**TUBA4A Tubulin alpha chain in Gallus gallus**

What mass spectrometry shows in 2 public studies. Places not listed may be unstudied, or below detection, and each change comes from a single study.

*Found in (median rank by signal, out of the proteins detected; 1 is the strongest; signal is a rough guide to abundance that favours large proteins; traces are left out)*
• breast muscle: no. 340 of 1300 (1 study)
• chondrogenic micromass culture: no. 770 of 5900 (1 study)

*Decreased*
• day 15 vs day 1 of chondrogenic culture — chondrogenic micromass cultures from chicken embryonic limb bud chondroprogenitor cells — 19× (n=3)
• day 6 vs day 1 of chondrogenic culture — chondrogenic micromass cultures from chicken embryonic limb bud chondroprogenitor cells — 12× (n=3)